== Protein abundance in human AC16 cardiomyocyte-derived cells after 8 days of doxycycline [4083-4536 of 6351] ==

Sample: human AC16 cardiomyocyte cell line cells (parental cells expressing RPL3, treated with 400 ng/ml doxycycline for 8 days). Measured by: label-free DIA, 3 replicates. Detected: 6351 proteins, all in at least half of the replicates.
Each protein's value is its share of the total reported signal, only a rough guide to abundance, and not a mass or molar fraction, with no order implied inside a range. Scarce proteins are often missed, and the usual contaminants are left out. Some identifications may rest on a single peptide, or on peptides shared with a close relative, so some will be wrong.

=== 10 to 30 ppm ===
gene	protein
ACP2	Lysosomal acid phosphatase
ADA	Adenosine deaminase
ADAM17	Disintegrin and metalloproteinase domain-containing protein 17
AFG2B	ATPase family gene 2 protein homolog B
AGO2	Protein argonaute-2
AIG1	Androgen-induced gene 1 protein
AKAP10	A-kinase anchor protein 10, mitochondrial
AKT2	RAC-beta serine/threonine-protein kinase
ALG10/ALG10B	Dol-P-Glc:Glc(2)Man(9)GlcNAc(2)-PP-Dol alpha-1,2-glucosyltransferase
ALG6	Dolichyl pyrophosphate Man9GlcNAc2 alpha-1,3-glucosyltransferase
ANAPC5	Anaphase-promoting complex subunit 5
ANKRD28	Serine/threonine-protein phosphatase 6 regulatory ankyrin repeat subunit A
APAF1	Apoptotic protease-activating factor 1
APOBEC3B	DNA dC->dU-editing enzyme APOBEC-3B
APTX	Aprataxin
ARAF	Serine/threonine-protein kinase A-Raf
ARHGAP21	Rho GTPase-activating protein 21
ARIH1	E3 ubiquitin-protein ligase ARIH1
ARL8A	ADP-ribosylation factor-like protein 8A
ASAH1	Acid ceramidase
ATF1	Cyclic AMP-dependent transcription factor ATF-1
ATL1	Atlastin-1
ATP6V0A2	V-type proton ATPase 116 kDa subunit a 2
ATRX	Transcriptional regulator ATRX
B4GALT7	Beta-1,4-galactosyltransferase 7
BAD	Bcl2-associated agonist of cell death
BAG5	BAG family molecular chaperone regulator 5
BARD1	BRCA1-associated RING domain protein 1
BCKDHB	2-oxoisovalerate dehydrogenase subunit beta, mitochondrial
BLOC1S4	Biogenesis of lysosome-related organelles complex 1 subunit 4
BLOC1S5	Biogenesis of lysosome-related organelles complex 1 subunit 5
BOLA3	BolA-like protein 3
BORCS5	BLOC-1-related complex subunit 5
BRD3	Bromodomain-containing protein 3
BST1	ADP-ribosyl cyclase/cyclic ADP-ribose hydrolase 2
BUD13	BUD13 homolog
C19orf25	UPF0449 protein C19orf25
C1GALT1	Glycoprotein-N-acetylgalactosamine 3-beta-galactosyltransferase 1
C1orf50	Uncharacterized protein C1orf50
C2CD5	C2 domain-containing protein 5
C3orf38	Uncharacterized protein C3orf38
C5orf22	UPF0489 protein C5orf22
CALCOCO2	Calcium-binding and coiled-coil domain-containing protein 2
CAMK4	Calcium/calmodulin-dependent protein kinase type IV
CBLL1	E3 ubiquitin-protein ligase Hakai
CBX6	Chromobox protein homolog 6
CCBE1	Collagen and calcium-binding EGF domain-containing protein 1
CCDC88A	Girdin
CCDC9	Coiled-coil domain-containing protein 9
CCNK	Cyclin-K
CD302/LY75	CD302 antigen
CDC26	Anaphase-promoting complex subunit CDC26
CDC42BPA	Serine/threonine-protein kinase MRCK alpha
CDC42EP2	Cdc42 effector protein 2
CDCA2	Cell division cycle-associated protein 2
CDK7	Cyclin-dependent kinase 7
CDKN2AIPNL	CDKN2AIP N-terminal-like protein
CENPF	Centromere protein F
CENPH	Centromere protein H
CENPL	Centromere protein L
CEP41	Centrosomal protein of 41 kDa
CEP43	Centrosomal protein 43
CHID1	Chitinase domain-containing protein 1
CHM	Rab proteins geranylgeranyltransferase component A 1
CHST14	Carbohydrate sulfotransferase 14
CIAO2A	Cytosolic iron-sulfur assembly component 2A
CIC	Protein capicua homolog
CKAP2	Cytoskeleton-associated protein 2
CLCC1	Chloride channel CLIC-like protein 1
CLCN7	H(+)/Cl(-) exchange transporter 7
CLDN11	Claudin-11
CLDND1	Claudin domain-containing protein 1
CLPTM1L	Lipid scramblase CLPTM1L
CMBL	Carboxymethylenebutenolidase homolog
CNOT10	CCR4-NOT transcription complex subunit 10
CNOT11	CCR4-NOT transcription complex subunit 11
COG2	Conserved oligomeric Golgi complex subunit 2
COG5	Conserved oligomeric Golgi complex subunit 5
COG6	Conserved oligomeric Golgi complex subunit 6
COG7	Conserved oligomeric Golgi complex subunit 7
COMMD5	COMM domain-containing protein 5
COMMD7	COMM domain-containing protein 7
COPZ2	Coatomer subunit zeta-2
COQ8B	Atypical kinase COQ8B, mitochondrial
COX6A1	Cytochrome c oxidase subunit 6A1, mitochondrial
CPNE2	Copine-2
CPS1	Carbamoyl-phosphate synthase [ammonia], mitochondrial
CRYZL1	Quinone oxidoreductase-like protein 1
CSNK1E	Casein kinase I isoform epsilon
CTCF	Transcriptional repressor CTCF
CUEDC2	CUE domain-containing protein 2
CUSTOS	Protein CUSTOS
CUX1	Homeobox protein cut-like 1
CYP1B1	Cytochrome P450 1B1
DCAF8	DDB1- and CUL4-associated factor 8
DDA1	DET1- and DDB1-associated protein 1
DDX55	ATP-dependent RNA helicase DDX55
DEGS1	Sphingolipid delta(4)-desaturase DES1
DHTKD1	2-oxoadipate dehydrogenase complex component E1
DHX40	Probable ATP-dependent RNA helicase DHX40
DHX8	ATP-dependent RNA helicase DHX8
DNM1	Dynamin-1
DPH1	2-(3-amino-3-carboxypropyl)histidine synthase subunit 1
DPH5	Diphthine methyl ester synthase
DSCC1	Sister chromatid cohesion protein DCC1
DYNLT3	Dynein light chain Tctex-type 3
EBF3	Transcription factor COE3
ECT2	Protein ECT2
EDIL3	EGF-like repeat and discoidin I-like domain-containing protein 3
EHHADH	Peroxisomal bifunctional enzyme
EHMT2	Histone-lysine N-methyltransferase EHMT2
ELMOD2	ELMO domain-containing protein 2
EP400	E1A-binding protein p400
EPHB4	Ephrin type-B receptor 4
ERI1	3'-5' exoribonuclease 1
EZH2	Histone-lysine N-methyltransferase EZH2
F2R	Proteinase-activated receptor 1
FABP3	Fatty acid-binding protein, heart
FADS3	Fatty acid desaturase 3
FAM107B	Protein FAM107B
FAM120B	Constitutive coactivator of peroxisome proliferator-activated receptor gamma
FAM83D	Protein FAM83D
FANCD2	Fanconi anemia group D2 protein
FAR1	Fatty acyl-CoA reductase 1
FBXL18	F-box/LRR-repeat protein 18
FBXO30	F-box only protein 30
FBXW11	F-box/WD repeat-containing protein 11
FDX1	Adrenodoxin, mitochondrial
FIBP	Acidic fibroblast growth factor intracellular-binding protein
FKBP11	Peptidyl-prolyl cis-trans isomerase FKBP11
FNBP1	Formin-binding protein 1
FOXO3	Forkhead box protein O3
FTSJ1	tRNA (cytidine(32)/guanosine(34)-2'-O)-methyltransferase
FXN	Frataxin, mitochondrial
GAA	Lysosomal alpha-glucosidase
GALK2	N-acetylgalactosamine kinase
GATC	Glutamyl-tRNA(Gln) amidotransferase subunit C, mitochondrial
GATD1	Glutamine amidotransferase-like class 1 domain-containing protein 1
GFRA1	GDNF family receptor alpha-1
GJA1	Gap junction alpha-1 protein
GNPAT	Dihydroxyacetone phosphate acyltransferase
GOLGA1	Golgin subfamily A member 1
GPR89A/GPR89B	Golgi pH regulator A
GRPEL2	GrpE protein homolog 2, mitochondrial
GTF2H3	General transcription factor IIH subunit 3
GTF2H5	General transcription factor IIH subunit 5
GTF3C3	General transcription factor 3C polypeptide 3
H6PD	GDH/6PGL endoplasmic bifunctional protein
HAUS8	HAUS augmin-like complex subunit 8
HEATR5B	HEAT repeat-containing protein 5B
HEATR6	HEAT repeat-containing protein 6
HIF1AN	Hypoxia-inducible factor 1-alpha inhibitor
HIP1	Huntingtin-interacting protein 1
HIRIP3	HIRA-interacting protein 3
HS2ST1	Heparan sulfate 2-O-sulfotransferase 1
IDH3G	Isocitrate dehydrogenase [NAD] subunit gamma, mitochondrial
ING4/ING5	Inhibitor of growth protein 4
INPP1	Inositol polyphosphate 1-phosphatase
INPP5K	Inositol polyphosphate 5-phosphatase K
INTS1	Integrator complex subunit 1
INTS4	Integrator complex subunit 4
IRF2BP1	Interferon regulatory factor 2-binding protein 1
ISOC1	Isochorismatase domain-containing protein 1
ISOC2	Isochorismatase domain-containing protein 2
ITGA1	Integrin alpha-1
ITGA4	Integrin alpha-4
ITM2B	Integral membrane protein 2B
ITPR3	Inositol 1,4,5-trisphosphate-gated calcium channel ITPR3
ITPRID2	Protein ITPRID2
ITPRIP	Inositol 1,4,5-trisphosphate receptor-interacting protein
ITSN2	Intersectin-2
KCMF1	E3 ubiquitin-protein ligase KCMF1
KIF1B	Kinesin-like protein KIF1B
KIF7	Kinesin-like protein KIF7
KIFAP3	Kinesin-associated protein 3
KLHDC4	Kelch domain-containing protein 4
KLHL9	Kelch-like protein 9
KNOP1	Lysine-rich nucleolar protein 1
KYAT3	Kynurenine--oxoglutarate transaminase 3
L3HYPDH	Trans-3-hydroxy-L-proline dehydratase
LAMB2	Laminin subunit beta-2
LARS2	Leucine--tRNA ligase, mitochondrial
LAYN	Layilin
LDLR	Low-density lipoprotein receptor
LENG8	Leukocyte receptor cluster member 8
LHPP	Phospholysine phosphohistidine inorganic pyrophosphate phosphatase
LIG3	DNA ligase 3
LIMD2	LIM domain-containing protein 2
LIMS2	LIM and senescent cell antigen-like-containing domain protein 2
LRBA	Lipopolysaccharide-responsive and beige-like anchor protein
LRCH4	Leucine-rich repeat and calponin homology domain-containing protein 4
LRRC8A	Volume-regulated anion channel subunit LRRC8A
MACROD1	ADP-ribose glycohydrolase MACROD1
MAFF	Transcription factor MafF
MAN1B1	Endoplasmic reticulum mannosyl-oligosaccharide 1,2-alpha-mannosidase
MAN2B1	Lysosomal alpha-mannosidase
MAP2K4	Dual specificity mitogen-activated protein kinase kinase 4
MAPK4	Mitogen-activated protein kinase 4
MAU2	MAU2 chromatid cohesion factor homolog
MAZ	Myc-associated zinc finger protein
MBOAT2	Membrane-bound glycerophospholipid O-acyltransferase 2
MCCC1	Methylcrotonoyl-CoA carboxylase subunit alpha, mitochondrial
MCL1	Induced myeloid leukemia cell differentiation protein Mcl-1
MED10	Mediator of RNA polymerase II transcription subunit 10
MED12	Mediator of RNA polymerase II transcription subunit 12
MED21	Mediator of RNA polymerase II transcription subunit 21
MED25	Mediator of RNA polymerase II transcription subunit 25
MED28	Mediator of RNA polymerase II transcription subunit 28
MED29	Mediator of RNA polymerase II transcription subunit 29
MED9	Mediator of RNA polymerase II transcription subunit 9
MEN1	Menin
MFN1	Mitofusin-1
MGLL	Monoglyceride lipase
MICAL3	[F-actin]-monooxygenase MICAL3
MICU1	Calcium uptake protein 1, mitochondrial
MICU2	Calcium uptake protein 2, mitochondrial
MIPEP	Mitochondrial intermediate peptidase
MKRN2	E3 ubiquitin-protein ligase makorin-2
MON1B	Vacuolar fusion protein MON1 homolog B
MORC2	ATPase MORC2
MORC3	MORC family CW-type zinc finger protein 3
MOSPD2	Motile sperm domain-containing protein 2
MPG	DNA-3-methyladenine glycosylase
MPHOSPH8	M-phase phosphoprotein 8
MRPL14	Large ribosomal subunit protein uL14m
MRPL27	Large ribosomal subunit protein bL27m
MRPL30	Large ribosomal subunit protein uL30m
MRPL32	Large ribosomal subunit protein bL32m
MRPL34	Large ribosomal subunit protein bL34m
MRPL48	Large ribosomal subunit protein mL48
MRPL55	Large ribosomal subunit protein mL55
MSTO1	Protein misato homolog 1
MT-ND1	NADH-ubiquinone oxidoreductase chain 1
MTA1	Metastasis-associated protein MTA1
MTFR1	Mitochondrial fission regulator 1
MTHFS	5-formyltetrahydrofolate cyclo-ligase
MTIF2	Translation initiation factor IF-2, mitochondrial
MTMR1	Phosphatidylinositol-3-phosphate phosphatase MTMR1
MTMR2	Phosphatidylinositol-3,5-bisphosphate 3-phosphatase MTMR2
MTMR4	Phosphatidylinositol-3,5-bisphosphate 3-phosphatase MTMR4
MTRES1	Mitochondrial transcription rescue factor 1
MZT1	Mitotic-spindle organizing protein 1
NARS2	Asparaginyl-tRNA synthetase
NBAS	NBAS subunit of NRZ tethering complex
NCKIPSD	NCK-interacting protein with SH3 domain
NCS1	Neuronal calcium sensor 1
NEDD1	Protein NEDD1
NELL2	Protein kinase C-binding protein NELL2
NEMF	Ribosome quality control complex subunit NEMF
NF1	Neurofibromin
NFKB1	Nuclear factor NF-kappa-B p105 subunit
NFKB2	Nuclear factor NF-kappa-B p100 subunit
NFXL1	NF-X1-type zinc finger protein NFXL1
NFYA	Nuclear transcription factor Y subunit alpha
NGLY1	Peptide-N(4)-(N-acetyl-beta-glucosaminyl)asparagine amidase
NHERF2	Na(+)/H(+) exchange regulatory cofactor NHE-RF2
NMI	N-myc-interactor
NOL8	Nucleolar protein 8
NOP53	Ribosome biogenesis protein NOP53
NQO2	Ribosyldihydronicotinamide dehydrogenase [quinone]
NSMAF	Protein FAN
NUDT16L1	Tudor-interacting repair regulator protein
NUMBL	Numb-like protein
NUP42	Nucleoporin NUP42
ODR4	Protein odr-4 homolog
ORC6	Origin recognition complex subunit 6
OS9	Protein OS-9
OSGEPL1	tRNA N6-adenosine threonylcarbamoyltransferase, mitochondrial
OTUD4	OTU domain-containing protein 4
P3H2	Prolyl 3-hydroxylase 2
PAAF1	Proteasomal ATPase-associated factor 1
PALS1	Protein PALS1
PALS2	Protein PALS2
PANK2	Pantothenate kinase 2, mitochondrial
PANK3	Pantothenate kinase 3
PARD3	Partitioning defective 3 homolog
PARP4	Protein mono-ADP-ribosyltransferase PARP4
PAXX	Protein PAXX
PCM1	Pericentriolar material 1 protein
PCNT	Pericentrin
PCSK9	Proprotein convertase subtilisin/kexin type 9
PDCD4	Programmed cell death protein 4
PDF	Peptide deformylase, mitochondrial
PDHX	Pyruvate dehydrogenase protein X component, mitochondrial
PDP1	[Pyruvate dehydrogenase [acetyl-transferring]]-phosphatase 1, mitochondrial
PDPK1	3-phosphoinositide-dependent protein kinase 1
PDZD11	PDZ domain-containing protein 11
PEG10	Retrotransposon-derived protein PEG10
PEMT	Phosphatidylethanolamine N-methyltransferase
PEX26	Peroxisome assembly protein 26
PHC2	Polyhomeotic-like protein 2
PHF23	PHD finger protein 23
PHLDA2	Pleckstrin homology-like domain family A member 2
PHLDB2	Pleckstrin homology-like domain family B member 2
PIGU	GPI-anchor transamidase component PIGU
PIP4P1	Type 1 phosphatidylinositol 4,5-bisphosphate 4-phosphatase
PLA2G4A	Cytosolic phospholipase A2
PLXND1	Plexin-D1
PM20D2	Xaa-Arg dipeptidase
PNKP	Bifunctional polynucleotide phosphatase/kinase
PNPLA8	Calcium-independent phospholipase A2-gamma
PODXL	Podocalyxin
POFUT2	GDP-fucose protein O-fucosyltransferase 2
POLE	DNA polymerase epsilon catalytic subunit A
POLR1D	DNA-directed RNA polymerases I and III subunit RPAC2
POLR1F	DNA-directed RNA polymerase I subunit RPA43
POLR2K	DNA-directed RNA polymerases I, II, and III subunit RPABC4
PPCS	Phosphopantothenate--cysteine ligase
PPM1A	Protein phosphatase 1A
PPOX	Protoporphyrinogen oxidase
PPP1R9B	Neurabin-2
PPT2	Lysosomal thioesterase PPT2
PRCC	Proline-rich protein PRCC
PRKD2	Serine/threonine-protein kinase D2
PRKRIP1	PRKR-interacting protein 1
PRMT3	Protein arginine N-methyltransferase 3
PRORP	Mitochondrial ribonuclease P catalytic subunit
PRR3	Proline-rich protein 3
PTTG1/PTTG2	Securin
RAD18	E3 ubiquitin-protein ligase RAD18
RALBP1	RalA-binding protein 1
RAP1B	Ras-related protein Rap-1b
RASAL2	Ras GTPase-activating protein nGAP
RBM5	RNA-binding protein 5
RBMX2	RNA-binding motif protein, X-linked 2
RBMXL1	RNA binding motif protein, X-linked-like-1
RCE1	CAAX prenyl protease 2
RDH14	Retinol dehydrogenase 14
RMC1	Regulator of MON1-CCZ1 complex
RNF113A	E3 ubiquitin-protein ligase RNF113A
RNF170	E3 ubiquitin-protein ligase RNF170
RNF214	RING finger protein 214
RNGTT	mRNA-capping enzyme
RPAIN	RPA-interacting protein
RPP14	Ribonuclease P protein subunit p14
RPP38	Ribonuclease P protein subunit p38
RPTOR	Regulatory-associated protein of mTOR
RRP36	Ribosomal RNA processing protein 36 homolog
SCAF1	Splicing factor, arginine/serine-rich 19
SCAF11	Protein SCAF11
SEC22A	Vesicle-trafficking protein SEC22a
SELENOM	Selenoprotein M
SGO2	Shugoshin 2
SHOC2	Leucine-rich repeat protein SHOC-2
SIRT1	NAD-dependent protein deacetylase sirtuin-1
SKA1	SKA complex subunit 1
SKP2	S-phase kinase-associated protein 2
SLC16A7	Monocarboxylate transporter 2
SLC20A2	Sodium-dependent phosphate transporter 2
SLC25A19	Mitochondrial thiamine pyrophosphate carrier
SLC25A4	ADP/ATP translocase 1
SLC27A1	Long-chain fatty acid transport protein 1
SLC35A2	UDP-galactose translocator
SLC5A6	Sodium-dependent multivitamin transporter
SMAP1	Stromal membrane-associated protein 1
SMARCAD1	SWI/SNF-related matrix-associated actin-dependent regulator of chromatin subfamily A containing DEAD/H box 1
SMYD5	Protein-lysine N-trimethyltransferase SMYD5
SNAP47	Synaptosomal-associated protein 47
SNCA	Alpha-synuclein
SNTB1	Beta-1-syntrophin
SNX24	Sorting nexin-24
SP1	Transcription factor Sp1
SPAG5	Sperm-associated antigen 5
SPPL2A	Signal peptide peptidase-like 2A
SPRYD7	SPRY domain-containing protein 7
SRA1	Steroid receptor RNA activator 1
SRGN	Serglycin
SRR	Serine racemase
SS18L2	SS18-like protein 2
STAG1	Cohesin subunit SA-1
STARD4	StAR-related lipid transfer protein 4
STAT5B	Signal transducer and activator of transcription 5B
STAT6	Signal transducer and activator of transcription 6
STK17B	Serine/threonine-protein kinase 17B
STK25	Serine/threonine-protein kinase 25
STRBP	Spermatid perinuclear RNA-binding protein
STX18	Syntaxin-18
STX4	Syntaxin-4
STX8	Syntaxin-8
SUGP1	SURP and G-patch domain-containing protein 1
SV2A	Synaptic vesicle glycoprotein 2A
SYDE1	Rho GTPase-activating protein SYDE1
SYNC	Syncoilin
TAF7	Transcription initiation factor TFIID subunit 7
TAOK3	Serine/threonine-protein kinase TAO3
TAP2	Antigen peptide transporter 2
TARS2	Threonine--tRNA ligase, mitochondrial
TBC1D2	TBC1 domain family member 2A
TBC1D4	TBC1 domain family member 4
TBC1D5	TBC1 domain family member 5
TBK1	Serine/threonine-protein kinase TBK1
TCIRG1	V-type proton ATPase 116 kDa subunit a 3
TDP2	Tyrosyl-DNA phosphodiesterase 2
TEAD1	Transcriptional enhancer factor TEF-1
THAP11	THAP domain-containing protein 11
TIMM17A	Mitochondrial import inner membrane translocase subunit Tim17-A
TIMM22	Mitochondrial import inner membrane translocase subunit Tim22
TJAP1	Tight junction-associated protein 1
TM7SF3	Transmembrane 7 superfamily member 3
TMA16	Translation machinery-associated protein 16
TMBIM1	Protein lifeguard 3
TMEM11	Transmembrane protein 11, mitochondrial
TMEM209	Transmembrane protein 209
TMEM69	Transmembrane protein 69
TNC	Tenascin
TOP3A	DNA topoisomerase 3-alpha
TPRKB	EKC/KEOPS complex subunit TPRKB
TPST1	Protein-tyrosine sulfotransferase 1
TRIM32	E3 ubiquitin-protein ligase TRIM32
TRIP11	Thyroid receptor-interacting protein 11
TRMT1L	tRNA (guanine(27)-N(2))-dimethyltransferase
TSC22D1	TSC22 domain family protein 1
TSPYL1	Testis-specific Y-encoded-like protein 1
TTC9C	Tetratricopeptide repeat protein 9C
TTK	Dual specificity protein kinase TTK
TTN	Titin
TUBB2B	Tubulin beta-2B chain
TVP23B/TVP23C	Golgi apparatus membrane protein TVP23 homolog B
TXLNG	Gamma-taxilin
UAP1L1	UDP-N-acetylhexosamine pyrophosphorylase-like protein 1
UBE3C	Ubiquitin-protein ligase E3C
UBE4A	Ubiquitin conjugation factor E4 A
UBR2	E3 ubiquitin-protein ligase UBR2
UNG	Uracil-DNA glycosylase
UPF2	Regulator of nonsense transcripts 2
URB2	Unhealthy ribosome biogenesis protein 2 homolog
URGCP	Up-regulator of cell proliferation
URI1	Unconventional prefoldin RPB5 interactor 1
URM1	Ubiquitin-related modifier 1
USE1	Vesicle transport protein USE1
USF1	Upstream stimulatory factor 1
USP19	Ubiquitin carboxyl-terminal hydrolase 19
UTP25	U3 small nucleolar RNA-associated protein 25 homolog
UXT	Protein UXT
VAMP5	Vesicle-associated membrane protein 5
VMA12	Vacuolar ATPase assembly protein VMA12
VPS50	Syndetin
WARS2	Tryptophan--tRNA ligase, mitochondrial
WBP4	WW domain-binding protein 4
WDR47	WD repeat-containing protein 47
WDR48	WD repeat-containing protein 48
WDR55	WD repeat-containing protein 55
WDR76	WD repeat-containing protein 76
WIPI2	WD repeat domain phosphoinositide-interacting protein 2
XRN1	5'-3' exoribonuclease 1
ZBTB7A	Zinc finger and BTB domain-containing protein 7A
ZC3H7A	Zinc finger CCCH domain-containing protein 7A
ZFAND6	AN1-type zinc finger protein 6
ZNF143	Zinc finger protein 143
ZNF384	Zinc finger protein 384
ZNF512B	Zinc finger protein 512B
ZNF593	Zinc finger protein 593
ZNF787	Zinc finger protein 787
ZWINT	Outer kinetochore KNL1 complex subunit ZWINT